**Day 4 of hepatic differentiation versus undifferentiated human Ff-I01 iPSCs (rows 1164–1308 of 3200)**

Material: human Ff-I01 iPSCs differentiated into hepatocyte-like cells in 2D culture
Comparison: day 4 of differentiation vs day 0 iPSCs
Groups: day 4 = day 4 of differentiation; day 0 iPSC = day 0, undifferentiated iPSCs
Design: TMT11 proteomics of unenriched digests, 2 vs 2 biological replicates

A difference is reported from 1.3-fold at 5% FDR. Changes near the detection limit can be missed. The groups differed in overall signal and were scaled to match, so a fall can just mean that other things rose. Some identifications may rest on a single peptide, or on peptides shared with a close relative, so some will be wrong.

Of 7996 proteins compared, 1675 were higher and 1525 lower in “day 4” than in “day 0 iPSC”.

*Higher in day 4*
{"Gene": "AMOTL1", "Description": "Angiomotin-like protein 1", "Fold": "2.5×", "Replicates agreeing": "2/2", "q": 0.006}
{"Gene": "SEC63", "Description": "Translocation protein SEC63 homolog", "Fold": "2.5×", "Replicates agreeing": "2/2", "q": 0.002}
{"Gene": "EHBP1L1", "Description": "EH domain-binding protein 1-like protein 1", "Fold": "2.5×", "Replicates agreeing": "2/2", "q": 0.02}
{"Gene": "SEC22A", "Description": "Vesicle-trafficking protein SEC22a", "Fold": "2.5×", "Replicates agreeing": "2/2", "q": 0.004}
{"Gene": "DNAJB11", "Description": "DnaJ homolog subfamily B member 11", "Fold": "2.4×", "Replicates agreeing": "2/2", "q": 0.003}
{"Gene": "DDRGK1", "Description": "DDRGK domain-containing protein 1", "Fold": "2.4×", "Replicates agreeing": "2/2", "q": 0.005}
{"Gene": "CDC42EP4", "Description": "Cdc42 effector protein 4", "Fold": "2.4×", "Replicates agreeing": "2/2", "q": 0.01}
{"Gene": "SPIRE1", "Description": "Protein spire homolog 1", "Fold": "2.4×", "Replicates agreeing": "2/2", "q": 0.009}
{"Gene": "SLC4A2", "Description": "Anion exchange protein 2", "Fold": "2.4×", "Replicates agreeing": "2/2", "q": 0.008}
{"Gene": "CYP51A1", "Description": "Lanosterol 14-alpha demethylase", "Fold": "2.4×", "Replicates agreeing": "2/2", "q": 0.002}
{"Gene": "RNF170", "Description": "E3 ubiquitin-protein ligase RNF170", "Fold": "2.4×", "Replicates agreeing": "2/2", "q": 0.01}
{"Gene": "SERINC5", "Description": "Serine incorporator 5", "Fold": "2.4×", "Replicates agreeing": "2/2", "q": 0.02}
{"Gene": "RCE1", "Description": "CAAX prenyl protease 2", "Fold": "2.4×", "Replicates agreeing": "2/2", "q": 0.008}
{"Gene": "RDH11", "Description": "Retinol dehydrogenase 11", "Fold": "2.4×", "Replicates agreeing": "2/2", "q": 0.003}
{"Gene": "SDF2", "Description": "Stromal cell-derived factor 2", "Fold": "2.4×", "Replicates agreeing": "2/2", "q": 0.003}
{"Gene": "ZNF516", "Description": "Zinc finger protein 516", "Fold": "2.4×", "Replicates agreeing": "2/2", "q": 0.003}
{"Gene": "TMX4", "Description": "Thioredoxin-related transmembrane protein 4", "Fold": "2.4×", "Replicates agreeing": "2/2", "q": 0.006}
{"Gene": "ENO2", "Description": "Gamma-enolase", "Fold": "2.4×", "Replicates agreeing": "2/2", "q": 0.002}
{"Gene": "POR", "Description": "NADPH--cytochrome P450 reductase", "Fold": "2.4×", "Replicates agreeing": "2/2", "q": 0.002}
{"Gene": "YRDC", "Description": "Threonylcarbamoyl-AMP synthase", "Fold": "2.4×", "Replicates agreeing": "2/2", "q": 0.003}
{"Gene": "SESN2", "Description": "Sestrin-2", "Fold": "2.4×", "Replicates agreeing": "2/2", "q": 0.005}
{"Gene": "ALG12", "Description": "Dol-P-Man:Man(7)GlcNAc(2)-PP-Dol alpha-1,6-mannosyltransferase", "Fold": "2.4×", "Replicates agreeing": "2/2", "q": 0.03}
{"Gene": "VKORC1", "Description": "Vitamin K epoxide reductase complex subunit 1", "Fold": "2.4×", "Replicates agreeing": "2/2", "q": 0.004}
{"Gene": "AP3B2", "Description": "AP-3 complex subunit beta-2", "Fold": "2.4×", "Replicates agreeing": "2/2", "q": 0.01}
{"Gene": "CKB", "Description": "Creatine kinase B-type", "Fold": "2.4×", "Replicates agreeing": "2/2", "q": 0.002}
{"Gene": "STT3A", "Description": "Dolichyl-diphosphooligosaccharide--protein glycosyltransferase subunit STT3A", "Fold": "2.4×", "Replicates agreeing": "2/2", "q": 0.003}
{"Gene": "AGPAT2", "Description": "1-acyl-sn-glycerol-3-phosphate acyltransferase beta", "Fold": "2.4×", "Replicates agreeing": "2/2", "q": 0.01}
{"Gene": "MFSD8", "Description": "Major facilitator superfamily domain-containing protein 8", "Fold": "2.4×", "Replicates agreeing": "2/2", "q": 0.02}
{"Gene": "CMTM4", "Description": "CKLF-like MARVEL transmembrane domain-containing protein 4", "Fold": "2.4×", "Replicates agreeing": "2/2", "q": 0.01}
{"Gene": "REEP3", "Description": "Receptor expression-enhancing protein 3", "Fold": "2.4×", "Replicates agreeing": "2/2", "q": 0.01}
{"Gene": "GATM", "Description": "Glycine amidinotransferase, mitochondrial", "Fold": "2.4×", "Replicates agreeing": "2/2", "q": 0.003}
{"Gene": "NANP", "Description": "N-acylneuraminate-9-phosphatase", "Fold": "2.4×", "Replicates agreeing": "2/2", "q": 0.005}
{"Gene": "AGPAT1", "Description": "1-acyl-sn-glycerol-3-phosphate acyltransferase alpha", "Fold": "2.4×", "Replicates agreeing": "2/2", "q": 0.004}
{"Gene": "NUS1", "Description": "Dehydrodolichyl diphosphate synthase complex subunit NUS1", "Fold": "2.4×", "Replicates agreeing": "2/2", "q": 0.004}
{"Gene": "NF2", "Description": "Merlin", "Fold": "2.4×", "Replicates agreeing": "2/2", "q": 0.004}
{"Gene": "FLNC", "Description": "Filamin-C", "Fold": "2.4×", "Replicates agreeing": "2/2", "q": 0.003}
{"Gene": "TOR1B", "Description": "Torsin-1B", "Fold": "2.4×", "Replicates agreeing": "2/2", "q": 0.003}
{"Gene": "VAPA", "Description": "Vesicle-associated membrane protein-associated protein A", "Fold": "2.4×", "Replicates agreeing": "2/2", "q": 0.003}
{"Gene": "ANXA6", "Description": "Annexin A6", "Fold": "2.4×", "Replicates agreeing": "2/2", "q": 0.003}
{"Gene": "CLN3", "Description": "Battenin", "Fold": "2.4×", "Replicates agreeing": "2/2", "q": 0.03}
{"Gene": "CADM1", "Description": "Cell adhesion molecule 1", "Fold": "2.4×", "Replicates agreeing": "2/2", "q": 0.006}
{"Gene": "GHDC", "Description": "GH3 domain-containing protein", "Fold": "2.4×", "Replicates agreeing": "2/2", "q": 0.01}
{"Gene": "SRR", "Description": "Serine racemase", "Fold": "2.4×", "Replicates agreeing": "2/2", "q": 0.005}
{"Gene": "ABHD5", "Description": "1-acylglycerol-3-phosphate O-acyltransferase ABHD5", "Fold": "2.4×", "Replicates agreeing": "2/2", "q": 0.007}
{"Gene": "AFAP1", "Description": "Actin filament-associated protein 1", "Fold": "2.4×", "Replicates agreeing": "2/2", "q": 0.01}
{"Gene": "VWA1", "Description": "von Willebrand factor A domain-containing protein 1", "Fold": "2.4×", "Replicates agreeing": "2/2", "q": 0.02}
{"Gene": "PDIA4", "Description": "Protein disulfide-isomerase A4", "Fold": "2.4×", "Replicates agreeing": "2/2", "q": 0.006}
{"Gene": "FOXK1", "Description": "Forkhead box protein K1", "Fold": "2.4×", "Replicates agreeing": "2/2", "q": 0.003}
{"Gene": "CDYL2", "Description": "Chromodomain Y-like protein 2", "Fold": "2.4×", "Replicates agreeing": "2/2", "q": 0.03}
{"Gene": "OS9", "Description": "Protein OS-9", "Fold": "2.4×", "Replicates agreeing": "2/2", "q": 0.004}
{"Gene": "PDLIM3", "Description": "PDZ and LIM domain protein 3", "Fold": "2.4×", "Replicates agreeing": "2/2", "q": 0.01}
{"Gene": "SMPD2", "Description": "Sphingomyelin phosphodiesterase 2", "Fold": "2.4×", "Replicates agreeing": "2/2", "q": 0.02}
{"Gene": "KLHDC8B", "Description": "Kelch domain-containing protein 8B", "Fold": "2.4×", "Replicates agreeing": "2/2", "q": 0.02}
{"Gene": "HMOX2", "Description": "Heme oxygenase 2", "Fold": "2.4×", "Replicates agreeing": "2/2", "q": 0.003}
{"Gene": "SLC41A3", "Description": "Solute carrier family 41 member 3", "Fold": "2.4×", "Replicates agreeing": "2/2", "q": 0.01}
{"Gene": "TCEA3", "Description": "Transcription elongation factor A protein 3", "Fold": "2.4×", "Replicates agreeing": "2/2", "q": 0.008}
{"Gene": "CDC42EP3", "Description": "Cdc42 effector protein 3", "Fold": "2.4×", "Replicates agreeing": "2/2", "q": 0.007}
{"Gene": "OSCP1", "Description": "Protein OSCP1", "Fold": "2.3×", "Replicates agreeing": "2/2", "q": 0.009}
{"Gene": "KDM6B", "Description": "Lysine-specific demethylase 6B", "Fold": "2.3×", "Replicates agreeing": "2/2", "q": 0.009}
{"Gene": "IFI30", "Description": "Gamma-interferon-inducible lysosomal thiol reductase", "Fold": "2.3×", "Replicates agreeing": "2/2", "q": 0.03}
{"Gene": "CERS1", "Description": "Ceramide synthase 1", "Fold": "2.3×", "Replicates agreeing": "2/2", "q": 0.004}
{"Gene": "HIC2", "Description": "Hypermethylated in cancer 2 protein", "Fold": "2.3×", "Replicates agreeing": "2/2", "q": 0.01}
{"Gene": "SLC49A4", "Description": "Solute carrier family 49 member 4", "Fold": "2.3×", "Replicates agreeing": "2/2", "q": 0.01}
{"Gene": "SLC35F6", "Description": "Solute carrier family 35 member F6", "Fold": "2.3×", "Replicates agreeing": "2/2", "q": 0.01}
{"Gene": "TTC3", "Description": "E3 ubiquitin-protein ligase TTC3", "Fold": "2.3×", "Replicates agreeing": "2/2", "q": 0.01}
{"Gene": "SSR4", "Description": "Translocon-associated protein subunit delta", "Fold": "2.3×", "Replicates agreeing": "2/2", "q": 0.008}
{"Gene": "DAD1", "Description": "Dolichyl-diphosphooligosaccharide--protein glycosyltransferase subunit DAD1", "Fold": "2.3×", "Replicates agreeing": "2/2", "q": 0.005}
{"Gene": "TNFAIP3", "Description": "Tumor necrosis factor alpha-induced protein 3", "Fold": "2.3×", "Replicates agreeing": "2/2", "q": 0.02}
{"Gene": "NOTCH3", "Description": "Neurogenic locus notch homolog protein 3", "Fold": "2.3×", "Replicates agreeing": "2/2", "q": 0.008}
{"Gene": "PHC2", "Description": "Polyhomeotic-like protein 2", "Fold": "2.3×", "Replicates agreeing": "2/2", "q": 0.005}
{"Gene": "OSTF1", "Description": "Osteoclast-stimulating factor 1", "Fold": "2.3×", "Replicates agreeing": "2/2", "q": 0.004}
{"Gene": "BSPRY", "Description": "B box and SPRY domain-containing protein", "Fold": "2.3×", "Replicates agreeing": "2/2", "q": 0.006}

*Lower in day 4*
{"Gene name": "KIAA0368", "Protein": "Proteasome-associated protein ECM29 homolog", "Fold": "1.9×", "Replicates agreeing": "2/2", "q": 0.004}
{"Gene name": "TUBB8", "Protein": "Tubulin beta-8 chain", "Fold": "1.9×", "Replicates agreeing": "2/2", "q": 0.005}
{"Gene name": "COQ9", "Protein": "Ubiquinone biosynthesis protein COQ9, mitochondrial", "Fold": "1.9×", "Replicates agreeing": "2/2", "q": 0.01}
{"Gene name": "LRP1", "Protein": "Prolow-density lipoprotein receptor-related protein 1", "Fold": "1.9×", "Replicates agreeing": "2/2", "q": 0.009}
{"Gene name": "TPGS1", "Protein": "Tubulin polyglutamylase complex subunit 1", "Fold": "1.9×", "Replicates agreeing": "2/2", "q": 0.04}
{"Gene name": "NEXN", "Protein": "Nexilin", "Fold": "1.9×", "Replicates agreeing": "2/2", "q": 0.01}
{"Gene name": "PANK4", "Protein": "4'-phosphopantetheine phosphatase", "Fold": "1.9×", "Replicates agreeing": "2/2", "q": 0.005}
{"Gene name": "UGCG", "Protein": "Ceramide glucosyltransferase", "Fold": "1.9×", "Replicates agreeing": "2/2", "q": 0.01}
{"Gene name": "MIGA2", "Protein": "Mitoguardin 2", "Fold": "1.9×", "Replicates agreeing": "2/2", "q": 0.04}
{"Gene name": "NTPCR", "Protein": "Cancer-related nucleoside-triphosphatase", "Fold": "1.9×", "Replicates agreeing": "2/2", "q": 0.005}
{"Gene name": "UBE2H", "Protein": "Ubiquitin-conjugating enzyme E2 H", "Fold": "1.9×", "Replicates agreeing": "2/2", "q": 0.02}
{"Gene name": "RNASEH2A", "Protein": "Ribonuclease H2 subunit A", "Fold": "1.9×", "Replicates agreeing": "2/2", "q": 0.006}
{"Gene name": "PDE5A", "Protein": "cGMP-specific 3,5-cyclic phosphodiesterase", "Fold": "1.9×", "Replicates agreeing": "2/2", "q": 0.006}
{"Gene name": "TTC27", "Protein": "Tetratricopeptide repeat protein 27", "Fold": "1.9×", "Replicates agreeing": "2/2", "q": 0.01}
{"Gene name": "TDRKH", "Protein": "Tudor and KH domain-containing protein", "Fold": "1.9×", "Replicates agreeing": "2/2", "q": 0.009}
{"Gene name": "ARG2", "Protein": "Arginase-2, mitochondrial", "Fold": "1.9×", "Replicates agreeing": "2/2", "q": 0.03}
{"Gene name": "CD47", "Protein": "Leukocyte surface antigen CD47", "Fold": "1.9×", "Replicates agreeing": "2/2", "q": 0.007}
{"Gene name": "FAHD2A", "Protein": "Oxaloacetate tautomerase FAHD2A, mitochondrial", "Fold": "1.9×", "Replicates agreeing": "2/2", "q": 0.004}
{"Gene name": "SEPT3", "Protein": "Neuronal-specific septin-3", "Fold": "1.9×", "Replicates agreeing": "2/2", "q": 0.007}
{"Gene name": "TPCN1", "Protein": "Two pore calcium channel protein 1", "Fold": "1.9×", "Replicates agreeing": "2/2", "q": 0.03}
{"Gene name": "UBR2", "Protein": "E3 ubiquitin-protein ligase UBR2", "Fold": "1.9×", "Replicates agreeing": "2/2", "q": 0.01}
{"Gene name": "GINS4", "Protein": "DNA replication complex GINS protein SLD5", "Fold": "1.9×", "Replicates agreeing": "2/2", "q": 0.006}
{"Gene name": "RPS26", "Protein": "Small ribosomal subunit protein eS26", "Fold": "1.9×", "Replicates agreeing": "2/2", "q": 0.03}
{"Gene name": "KCTD2", "Protein": "BTB/POZ domain-containing protein KCTD2", "Fold": "1.9×", "Replicates agreeing": "2/2", "q": 0.02}
{"Gene name": "MPHOSPH9", "Protein": "M-phase phosphoprotein 9", "Fold": "1.9×", "Replicates agreeing": "2/2", "q": 0.05}
{"Gene name": "SEC24D", "Protein": "Protein transport protein Sec24D", "Fold": "1.9×", "Replicates agreeing": "2/2", "q": 0.004}
{"Gene name": "TSEN15", "Protein": "tRNA-splicing endonuclease subunit Sen15", "Fold": "1.9×", "Replicates agreeing": "2/2", "q": 0.01}
{"Gene name": "CPSF3", "Protein": "Cleavage and polyadenylation specificity factor subunit 3", "Fold": "1.9×", "Replicates agreeing": "2/2", "q": 0.005}
{"Gene name": "DNMT3B", "Protein": "DNA (cytosine-5)-methyltransferase 3B", "Fold": "1.9×", "Replicates agreeing": "2/2", "q": 0.02}
{"Gene name": "GLMN", "Protein": "Glomulin", "Fold": "1.9×", "Replicates agreeing": "2/2", "q": 0.005}
{"Gene name": "BST1", "Protein": "ADP-ribosyl cyclase/cyclic ADP-ribose hydrolase 2", "Fold": "1.9×", "Replicates agreeing": "2/2", "q": 0.03}
{"Gene name": "NUMA1", "Protein": "Nuclear mitotic apparatus protein 1", "Fold": "1.9×", "Replicates agreeing": "2/2", "q": 0.007}
{"Gene name": "NSD2", "Protein": "Histone-lysine N-methyltransferase NSD2", "Fold": "1.9×", "Replicates agreeing": "2/2", "q": 0.008}
{"Gene name": "ASMTL", "Protein": "Probable bifunctional dTTP/UTP pyrophosphatase/methyltransferase protein", "Fold": "1.9×", "Replicates agreeing": "2/2", "q": 0.005}
{"Gene name": "ALDH1L1", "Protein": "Cytosolic 10-formyltetrahydrofolate dehydrogenase", "Fold": "1.9×", "Replicates agreeing": "2/2", "q": 0.03}
{"Gene name": "IMPA2", "Protein": "Inositol monophosphatase 2", "Fold": "1.9×", "Replicates agreeing": "2/2", "q": 0.009}
{"Gene name": "OXR1", "Protein": "Oxidation resistance protein 1", "Fold": "1.9×", "Replicates agreeing": "2/2", "q": 0.02}
{"Gene name": "PKP4", "Protein": "Plakophilin-4", "Fold": "1.9×", "Replicates agreeing": "2/2", "q": 0.007}
{"Gene name": "PEX1", "Protein": "Peroxisomal ATPase PEX1", "Fold": "1.9×", "Replicates agreeing": "2/2", "q": 0.006}
{"Gene name": "LRRC20", "Protein": "Leucine-rich repeat-containing protein 20", "Fold": "1.9×", "Replicates agreeing": "2/2", "q": 0.009}
{"Gene name": "EHD4", "Protein": "EH domain-containing protein 4", "Fold": "1.9×", "Replicates agreeing": "2/2", "q": 0.02}
{"Gene name": "TXNRD2", "Protein": "Thioredoxin reductase 2, mitochondrial", "Fold": "1.9×", "Replicates agreeing": "2/2", "q": 0.01}
{"Gene name": "MAD2L1", "Protein": "Mitotic spindle assembly checkpoint protein MAD2A", "Fold": "1.9×", "Replicates agreeing": "2/2", "q": 0.007}
{"Gene name": "ALDH9A1", "Protein": "4-trimethylaminobutyraldehyde dehydrogenase", "Fold": "1.9×", "Replicates agreeing": "2/2", "q": 0.004}
{"Gene name": "CAND2", "Protein": "Cullin-associated NEDD8-dissociated protein 2", "Fold": "1.9×", "Replicates agreeing": "2/2", "q": 0.01}
{"Gene name": "HAUS1", "Protein": "HAUS augmin-like complex subunit 1", "Fold": "1.9×", "Replicates agreeing": "2/2", "q": 0.01}
{"Gene name": "TATDN1", "Protein": "Deoxyribonuclease TATDN1", "Fold": "1.9×", "Replicates agreeing": "2/2", "q": 0.004}
{"Gene name": "MRPL35", "Protein": "Large ribosomal subunit protein bL35m", "Fold": "1.9×", "Replicates agreeing": "2/2", "q": 0.03}
{"Gene name": "ATM", "Protein": "Serine-protein kinase ATM", "Fold": "1.9×", "Replicates agreeing": "2/2", "q": 0.006}
{"Gene name": "NCAPD2", "Protein": "Condensin complex subunit 1", "Fold": "1.9×", "Replicates agreeing": "2/2", "q": 0.007}
{"Gene name": "CPNE2", "Protein": "Copine-2", "Fold": "1.9×", "Replicates agreeing": "2/2", "q": 0.01}
{"Gene name": "QTRT2", "Protein": "Queuine tRNA-ribosyltransferase accessory subunit 2", "Fold": "1.9×", "Replicates agreeing": "2/2", "q": 0.006}
{"Gene name": "ARMCX2", "Protein": "Armadillo repeat-containing X-linked protein 2", "Fold": "1.9×", "Replicates agreeing": "2/2", "q": 0.007}
{"Gene name": "SLAIN1", "Protein": "SLAIN motif-containing protein 1", "Fold": "1.9×", "Replicates agreeing": "2/2", "q": 0.04}
{"Gene name": "WDCP", "Protein": "WD repeat and coiled-coil-containing protein", "Fold": "1.9×", "Replicates agreeing": "2/2", "q": 0.01}
{"Gene name": "AMT", "Protein": "Aminomethyltransferase, mitochondrial", "Fold": "1.9×", "Replicates agreeing": "2/2", "q": 0.009}
{"Gene name": "ACO2", "Protein": "Aconitate hydratase, mitochondrial", "Fold": "1.9×", "Replicates agreeing": "2/2", "q": 0.01}
{"Gene name": "ARID1B", "Protein": "AT-rich interactive domain-containing protein 1B", "Fold": "1.9×", "Replicates agreeing": "2/2", "q": 0.006}
{"Gene name": "SYNE2", "Protein": "Nesprin-2", "Fold": "1.9×", "Replicates agreeing": "2/2", "q": 0.009}
{"Gene name": "CUL1", "Protein": "Cullin-1", "Fold": "1.9×", "Replicates agreeing": "2/2", "q": 0.007}
{"Gene name": "TSR1", "Protein": "Pre-rRNA-processing protein TSR1 homolog", "Fold": "1.9×", "Replicates agreeing": "2/2", "q": 0.01}
{"Gene name": "MALSU1", "Protein": "Mitochondrial assembly of ribosomal large subunit protein 1", "Fold": "1.9×", "Replicates agreeing": "2/2", "q": 0.02}
{"Gene name": "THNSL1", "Protein": "Threonine synthase-like 1", "Fold": "1.9×", "Replicates agreeing": "2/2", "q": 0.01}
{"Gene name": "EPB41", "Protein": "Protein 4.1", "Fold": "1.9×", "Replicates agreeing": "2/2", "q": 0.005}
{"Gene name": "BRD7", "Protein": "Bromodomain-containing protein 7", "Fold": "1.9×", "Replicates agreeing": "2/2", "q": 0.009}
{"Gene name": "ANKRD52", "Protein": "Serine/threonine-protein phosphatase 6 regulatory ankyrin repeat subunit C", "Fold": "1.9×", "Replicates agreeing": "2/2", "q": 0.02}
{"Gene name": "AVEN", "Protein": "Cell death regulator Aven", "Fold": "1.9×", "Replicates agreeing": "2/2", "q": 0.008}
{"Gene name": "ANAPC13", "Protein": "Anaphase-promoting complex subunit 13", "Fold": "1.9×", "Replicates agreeing": "2/2", "q": 0.02}
{"Gene name": "MCM5", "Protein": "DNA replication licensing factor MCM5", "Fold": "1.9×", "Replicates agreeing": "2/2", "q": 0.006}
{"Gene name": "SDC1", "Protein": "Syndecan-1", "Fold": "1.9×", "Replicates agreeing": "2/2", "q": 0.02}
{"Gene name": "ANKRD10", "Protein": "Ankyrin repeat domain-containing protein 10", "Fold": "1.9×", "Replicates agreeing": "2/2", "q": 0.04}
{"Gene name": "TRIM37", "Protein": "E3 ubiquitin-protein ligase TRIM37", "Fold": "1.9×", "Replicates agreeing": "2/2", "q": 0.03}
{"Gene name": "GCAT", "Protein": "2-amino-3-ketobutyrate coenzyme A ligase, mitochondrial", "Fold": "1.9×", "Replicates agreeing": "2/2", "q": 0.01}